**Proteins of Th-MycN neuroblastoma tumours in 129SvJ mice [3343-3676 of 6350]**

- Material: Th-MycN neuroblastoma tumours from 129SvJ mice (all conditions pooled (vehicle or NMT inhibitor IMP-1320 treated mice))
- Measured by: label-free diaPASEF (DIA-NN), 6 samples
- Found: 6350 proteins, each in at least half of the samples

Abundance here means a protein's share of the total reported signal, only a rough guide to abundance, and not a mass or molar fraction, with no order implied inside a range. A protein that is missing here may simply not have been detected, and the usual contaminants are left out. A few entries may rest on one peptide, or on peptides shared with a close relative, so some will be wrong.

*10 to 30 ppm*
- Aaas Aladin
- Aak1 AP2-associated protein kinase 1
- Aamdc Mth938 domain-containing protein
- Abi2 Abl interactor 2
- Abraxas2 BRISC complex subunit Abraxas 2
- Acox3 Peroxisomal acyl-coenzyme A oxidase 3
- Actg2 Actin, gamma-enteric smooth muscle
- Adam10 Disintegrin and metalloproteinase domain-containing protein 10
- Adat1 tRNA-specific adenosine deaminase 1
- Adat2 tRNA-specific adenosine deaminase 2
- Adgrg1 Adhesion G-protein coupled receptor G1
- Aff4 AF4/FMR2 family member 4
- Agrn Agrin
- Ahcyl2 Putative adenosylhomocysteinase 3
- Ak3 GTP:AMP phosphotransferase AK3, mitochondrial
- Akirin2 Akirin-2
- Akr1c13 Aldo-keto reductase family 1 member C13
- Akt1 RAC-alpha serine/threonine-protein kinase
- Alcam CD166 antigen
- Aldh3a1 Aldehyde dehydrogenase, dimeric NADP-preferring
- Anapc5 Anaphase-promoting complex subunit 5
- Ank3 Ankyrin-3
- Apbb1ip Amyloid beta A4 precursor protein-binding family B member 1-interacting protein
- Arfgap3 ADP-ribosylation factor GTPase-activating protein 3
- Arg2 Arginase-2, mitochondrial
- Arl6ip5 PRA1 family protein 3
- Armc6 Armadillo repeat-containing protein 6
- Atad1 Outer mitochondrial transmembrane helix translocase
- Atf2 Cyclic AMP-dependent transcription factor ATF-2
- Atg16l1 Autophagy-related protein 16-1
- Atg5 Autophagy protein 5
- Atl2 Atlastin-2
- Atpaf1 ATP synthase mitochondrial F1 complex assembly factor 1
- Bag5 BAG family molecular chaperone regulator 5
- Bcl10 B-cell lymphoma/leukemia 10
- Bop1 Ribosome biogenesis protein BOP1
- Brd4 Bromodomain-containing protein 4
- Brsk2 Serine/threonine-protein kinase BRSK2
- C1s1 Complement C1s-1 subcomponent
- Cadm1 Cell adhesion molecule 1
- Cadm4 Cell adhesion molecule 4
- Cars2 Probable cysteine--tRNA ligase, mitochondrial
- Casc3 Protein CASC3
- Casp6 Caspase-6
- Cav1 Caveolin-1
- Cavin3 Caveolae-associated protein 3
- Cc2d1b Coiled-coil and C2 domain-containing protein 1B
- Ccdc22 Coiled-coil domain-containing protein 22
- Ccdc91 Coiled-coil domain-containing protein 91
- Ccdc92 Coiled-coil domain-containing protein 92
- Cd109 CD109 antigen
- Cdc27 Cell division cycle protein 27 homolog
- Cdc40 Pre-mRNA-processing factor 17
- Cdc45 Cell division control protein 45 homolog
- Cdh2 Cadherin-2
- Cdk11b Cyclin-dependent kinase 11B
- Celf3 CUGBP Elav-like family member 3
- Cfap36 Cilia- and flagella-associated protein 36
- Chchd4 Mitochondrial intermembrane space import and assembly protein 40
- Chid1 Chitinase domain-containing protein 1
- Chn1 N-chimaerin
- Chp1 Calcineurin B homologous protein 1
- Ciao1 Probable cytosolic iron-sulfur protein assembly protein CIAO1
- Clp1 Polyribonucleotide 5'-hydroxyl-kinase Clp1
- Clstn1 Calsyntenin-1
- Cnot4 CCR4-NOT transcription complex subunit 4
- COA4 Cytochrome c oxidase assembly factor 4 homolog, mitochondrial
- Col5a2 Collagen alpha-2(V) chain
- Commd10 COMM domain-containing protein 10
- Commd3 COMM domain-containing protein 3
- Commd9 COMM domain-containing protein 9
- Coprs Coordinator of PRMT5 and differentiation stimulator
- Coq3 Ubiquinone biosynthesis O-methyltransferase, mitochondrial
- Cox7a1 Cytochrome c oxidase subunit 7A1, mitochondrial
- Cpsf4 Cleavage and polyadenylation specificity factor subunit 4
- Cpt1b Carnitine O-palmitoyltransferase 1, muscle isoform
- Crbn Protein cereblon
- Crtc1 CREB-regulated transcription coactivator 1
- Ctnna1 Catenin alpha-1
- Ctnnb1 Catenin beta-1
- Ctse Cathepsin E
- Cux1 Homeobox protein cut-like 1
- Cxadr Coxsackievirus and adenovirus receptor homolog
- Cygb Cytoglobin
- Cyp51a1 Lanosterol 14-alpha demethylase
- Dbh Dopamine beta-hydroxylase
- Ddx27 Probable ATP-dependent RNA helicase DDX27
- Dhrs1 Dehydrogenase/reductase SDR family member 1
- Dicer1 Endoribonuclease Dicer
- Dlg3 Disks large homolog 3
- Dmtn Dematin
- Dnaaf2 Protein kintoun
- Dnajb4 DnaJ homolog subfamily B member 4
- Dnajb5 DnaJ homolog subfamily B member 5
- Dnttip2 Deoxynucleotidyltransferase terminal-interacting protein 2
- Dock7 Dedicator of cytokinesis protein 7
- Dpm1 Dolichol-phosphate mannosyltransferase subunit 1
- Dynlt1 Dynein light chain Tctex-type 1
- Dyrk1a Dual specificity tyrosine-phosphorylation-regulated kinase 1A
- Echdc1 Ethylmalonyl-CoA decarboxylase
- Ecpas Proteasome adapter and scaffold protein ECM29
- Edc3 Enhancer of mRNA-decapping protein 3
- Egln1 Egl nine homolog 1
- Ehd3 EH domain-containing protein 3
- Ehmt1 Histone-lysine N-methyltransferase EHMT1
- Eif2b1 Translation initiation factor eIF2B subunit alpha
- Eloa Elongin-A
- Elp5 Elongator complex protein 5
- Emb Embigin
- Emc2 ER membrane protein complex subunit 2
- Ep300 Histone acetyltransferase p300
- Epn2 Epsin-2
- Erlin2 Erlin-2
- Exosc10 Exosome complex component 10
- Eya4 Protein phosphatase EYA4
- F10 Coagulation factor X
- Fam114a2 Protein FAM114A2
- Fbxo3 F-box only protein 3
- Fech Ferrochelatase, mitochondrial
- Fkbp1b Peptidyl-prolyl cis-trans isomerase FKBP1B
- Gabpa GA-binding protein alpha chain
- Gapdhs Glyceraldehyde-3-phosphate dehydrogenase, testis-specific
- Gapvd1 GTPase-activating protein and VPS9 domain-containing protein 1
- Gcn1 Stalled ribosome sensor GCN1
- Gdpgp1 GDP-D-glucose phosphorylase 1
- Gfpt2 Glutamine--fructose-6-phosphate aminotransferase [isomerizing] 2
- Gigyf2 GRB10-interacting GYF protein 2
- Gins2 DNA replication complex GINS protein PSF2
- Gins3 DNA replication complex GINS protein PSF3
- Gipc2 PDZ domain-containing protein GIPC2
- Gng10 Guanine nucleotide-binding protein G(I)/G(S)/G(O) subunit gamma-10
- Gng12 Guanine nucleotide-binding protein G(I)/G(S)/G(O) subunit gamma-12
- Golga4 Golgin subfamily A member 4
- Gpkow G-patch domain and KOW motifs-containing protein
- Grb10 Growth factor receptor-bound protein 10
- H2ac20/Hist2h2aa1 Histone H2A type 2-C
- Hacd3 Very-long-chain (3R)-3-hydroxyacyl-CoA dehydratase 3
- Hdac3 Histone deacetylase 3
- Hlcs Biotin--protein ligase
- Hm13 Signal peptide peptidase
- Hmces Abasic site processing protein HMCES
- Hpdl 4-hydroxyphenylpyruvate dioxygenase-like protein
- Ibtk Inhibitor of Bruton tyrosine kinase
- Ifit3 Interferon-induced protein with tetratricopeptide repeats 3
- Ifrd2 Interferon-related developmental regulator 2
- Igfals Insulin-like growth factor-binding protein complex acid labile subunit
- Igkv12-41 Immunoglobulin kappa chain variable 12-41
- Imp3 U3 small nucleolar ribonucleoprotein protein IMP3
- Inpp5d Phosphatidylinositol 3,4,5-trisphosphate 5-phosphatase 1
- Ints11 Integrator complex subunit 11
- Itfg2 KICSTOR complex protein ITFG2
- Iws1 Protein IWS1 homolog
- Kif11 Kinesin-like protein KIF11
- Kif3b Kinesin-like protein KIF3B
- Klhl9 Kelch-like protein 9
- Krt8 Keratin, type II cytoskeletal 8
- Kti12 Protein KTI12 homolog
- L1cam Neural cell adhesion molecule L1
- Lama5 Laminin subunit alpha-5
- Lamb2 Laminin subunit beta-2
- Lars2 Probable leucine--tRNA ligase, mitochondrial
- Lcmt2 tRNA wybutosine-synthesizing protein 4
- Lcn2 Neutrophil gelatinase-associated lipocalin
- Ldb1 LIM domain-binding protein 1
- Ldlr Low-density lipoprotein receptor
- Lifr Leukemia inhibitory factor receptor
- Lrrc41 Leucine-rich repeat-containing protein 41
- Luc7l Putative RNA-binding protein Luc7-like 1
- Luc7l3 Luc7-like protein 3
- Luzp1 Leucine zipper protein 1
- Mak16 Protein MAK16 homolog
- Malsu1 Mitochondrial assembly of ribosomal large subunit protein 1
- Man2b2 Epididymis-specific alpha-mannosidase
- Mapda N6-Methyl-AMP deaminase
- Mapk8ip3 C-Jun-amino-terminal kinase-interacting protein 3
- Mark3 MAP/microtubule affinity-regulating kinase 3
- Mbl1 Mannose-binding protein A
- Med11 Mediator of RNA polymerase II transcription subunit 11
- Med15 Mediator of RNA polymerase II transcription subunit 15
- Mettl2 tRNA N(3)-cytidine methyltransferase METTL2
- Mlycd Malonyl-CoA decarboxylase, mitochondrial
- Mndal Myeloid cell nuclear differentiation antigen-like protein
- Mov10 Putative helicase MOV-10
- Mpp3 MAGUK p55 subfamily member 3
- Mrgbp MRG/MORF4L-binding protein
- Mrpl10 Large ribosomal subunit protein uL10m
- Mrpl57 Large ribosomal subunit protein mL63
- Mrps31 Small ribosomal subunit protein mS31
- Mtnd1 NADH-ubiquinone oxidoreductase chain 1
- Mtnd4 NADH-ubiquinone oxidoreductase chain 4
- Napb Beta-soluble NSF attachment protein
- Nat10 RNA cytidine acetyltransferase
- Ncald Neurocalcin-delta
- Ncbp3 Nuclear cap-binding protein subunit 3
- Nceh1 Neutral cholesterol ester hydrolase 1
- Nck2 Cytoplasmic protein NCK2
- Ncs1 Neuronal calcium sensor 1
- Ndufb1 NADH dehydrogenase [ubiquinone] 1 beta subcomplex subunit 1
- Necap2 Adaptin ear-binding coat-associated protein 2
- Nfkb1 Nuclear factor NF-kappa-B p105 subunit
- Nherf2 Na(+)/H(+) exchange regulatory cofactor NHE-RF2
- Nol6 Nucleolar protein 6
- Nol7 U3 small nucleolar RNA-associated protein NOL7
- Npdc1 Neural proliferation differentiation and control protein 1
- Nqo1 NAD(P)H dehydrogenase [quinone] 1
- Nrcam Neuronal cell adhesion molecule
- Nsd2 Histone-lysine N-methyltransferase NSD2
- Nudt16 U8 snoRNA-decapping enzyme
- Nup107 Nuclear pore complex protein Nup107
- Ogn Mimecan
- Opa1 Dynamin-like GTPase OPA1, mitochondrial
- Oxsm 3-oxoacyl-[acyl-carrier-protein] synthase, mitochondrial
- P01636 Ig kappa chain V-V region MOPC 149
- P01660 Ig kappa chain V-III region PC 3741/TEPC 111
- Pald1 Paladin
- Papola Poly(A) polymerase alpha
- Pclaf PCNA-associated factor
- Pcyox1 Prenylcysteine oxidase 1
- Pdrg1 p53 and DNA damage-regulated protein 1
- Pecam1 Platelet endothelial cell adhesion molecule
- Pelp1 Proline-, glutamic acid- and leucine-rich protein 1
- Pex39 Peroxisomal biogenesis factor 39
- Phf6 PHD finger protein 6
- Pkig cAMP-dependent protein kinase inhibitor gamma
- Plbd1 Phospholipase B-like 1
- Plin2 Perilipin-2
- Plk1 Serine/threonine-protein kinase PLK1
- Podxl Podocalyxin
- Pofut1 GDP-fucose protein O-fucosyltransferase 1
- Polr1a DNA-directed RNA polymerase I subunit RPA1
- Ppm1f Protein phosphatase 1F
- Ppp2r2d Serine/threonine-protein phosphatase 2A 55 kDa regulatory subunit B delta isoform
- Prc1 Protein regulator of cytokinesis 1
- Preb Guanine nucleotide-exchange factor SEC12
- Prkcb Protein kinase C beta type
- Prxl2a Peroxiredoxin-like 2A
- Psmb9 Proteasome subunit beta type-9
- Pten Phosphatidylinositol 3,4,5-trisphosphate 3-phosphatase and dual-specificity protein phosphatase PTEN
- Pter N-acetyltaurine hydrolase
- Pycr1 Pyrroline-5-carboxylate reductase 1, mitochondrial
- Q8K039 Uncharacterized protein KIAA1143 homolog
- Qrsl1 Glutamyl-tRNA(Gln) amidotransferase subunit A, mitochondrial
- R3hdm2 R3H domain-containing protein 2
- Rab32 Ras-related protein Rab-32
- Raver1 Ribonucleoprotein PTB-binding 1
- Rbm33 RNA-binding protein 33
- Rbpms RNA-binding protein with multiple splicing
- Rcsd1 CapZ-interacting protein
- Reep5 Receptor expression-enhancing protein 5
- Rfxap Regulatory factor X-associated protein
- Rnaset2a/Rnaset2b Ribonuclease T2-A
- Rnf2 E3 ubiquitin-protein ligase RING2
- Rpgr X-linked retinitis pigmentosa GTPase regulator
- Rpl7l1 Large ribosomal subunit protein uL30-like 1
- Rpp40 Ribonuclease P protein subunit p40
- Rsl24d1 Probable ribosome biogenesis protein RLP24
- Rtn3 Reticulon-3
- Rtn4ip1 NAD(P)H oxidoreductase RTN4IP1, mitochondrial
- S100a1 Protein S100-A1
- S100a13 Protein S100-A13
- Saa2 Serum amyloid A-2 protein
- Scaf8 SR-related and CTD-associated factor 8
- Scamp4 Secretory carrier-associated membrane protein 4
- Scg5 Neuroendocrine protein 7B2
- Sco2 Protein SCO2 homolog, mitochondrial
- Sdr39u1 Epimerase family protein SDR39U1
- Serpina3c Serine protease inhibitor A3C
- Setd6 N-lysine methyltransferase SETD6
- Sh3gl2 Endophilin-A1
- Sirt6 NAD-dependent protein deacylase sirtuin-6
- Slc12a2 Solute carrier family 12 member 2
- Slc4a7 Sodium bicarbonate cotransporter 3
- Smpd1 Sphingomyelin phosphodiesterase
- Snap91 Clathrin coat assembly protein AP180
- Spart Spartin
- Spats2 Spermatogenesis-associated serine-rich protein 2
- Spcs3 Signal peptidase complex subunit 3
- Sqor Sulfide:quinone oxidoreductase, mitochondrial
- Srek1 Splicing regulatory glutamine/lysine-rich protein 1
- Ss18 Protein SSXT
- St8sia1 Alpha-N-acetylneuraminide alpha-2,8-sialyltransferase
- Stam2 Signal transducing adapter molecule 2
- Stk38 Serine/threonine-protein kinase 38
- Stt3b Dolichyl-diphosphooligosaccharide--protein glycosyltransferase subunit STT3B
- Supt4h1a/Supt4h1b Transcription elongation factor SPT4-A
- Syap1 Synapse-associated protein 1
- Tacc2 Transforming acidic coiled-coil-containing protein 2
- Tbc1d10b TBC1 domain family member 10B
- Tbcc Tubulin-specific chaperone C
- Tbl3 Transducin beta-like protein 3
- Tcn2 Transcobalamin-2
- Tgfbi Transforming growth factor-beta-induced protein ig-h3
- Timm44 Mitochondrial import inner membrane translocase subunit TIM44
- Tmed2 Transmembrane emp24 domain-containing protein 2
- Tmem132a Transmembrane protein 132A
- Tmx1 Thioredoxin-related transmembrane protein 1
- Tnpo3 Transportin-3
- Tns1 Tensin-1
- Tom1l2 TOM1-like protein 2
- Tomm40 Mitochondrial import receptor subunit TOM40 homolog
- Tox Thymocyte selection-associated high mobility group box protein TOX
- Trappc11 Trafficking protein particle complex subunit 11
- Trim2 Tripartite motif-containing protein 2
- Tsen15 tRNA-splicing endonuclease subunit Sen15
- Tsen2 tRNA-splicing endonuclease subunit Sen2
- Ttn Titin
- Tubg1 Tubulin gamma-1 chain
- Twnk Twinkle mtDNA helicase
- Ube2d1 Ubiquitin-conjugating enzyme E2 D1
- Ube2e3 Ubiquitin-conjugating enzyme E2 E3
- Uck1 Uridine-cytidine kinase 1
- Ung Uracil-DNA glycosylase
- Uprt Uracil phosphoribosyltransferase homolog
- Uros Uroporphyrinogen-III synthase
- Vgf Neurosecretory protein VGF
- Vps45 Vacuolar protein sorting-associated protein 45
- Vps4a Vacuolar protein sorting-associated protein 4A
- Vti1b Vesicle transport through interaction with t-SNAREs homolog 1B
- Vwa8 von Willebrand factor A domain-containing protein 8
- Wbp4 WW domain-binding protein 4
- Wdr33 pre-mRNA 3' end processing protein WDR33
- Wdr37 WD repeat-containing protein 37
- Wdr73 Integrator complex assembly factor WDR73
- Wipf1 WAS/WASL-interacting protein family member 1
- Wtap Pre-mRNA-splicing regulator WTAP
- Xpot Exportin-T
- Xylb Xylulose kinase
- Ythdc2 3'-5' RNA helicase YTHDC2
- Zbed3 Zinc finger BED domain-containing protein 3
- Zhx2 Zinc fingers and homeoboxes protein 2
- Zmym2 Zinc finger MYM-type protein 2
- Zmym3 Zinc finger MYM-type protein 3
- Znf598 E3 ubiquitin-protein ligase ZNF598
- Znf609 Zinc finger protein 609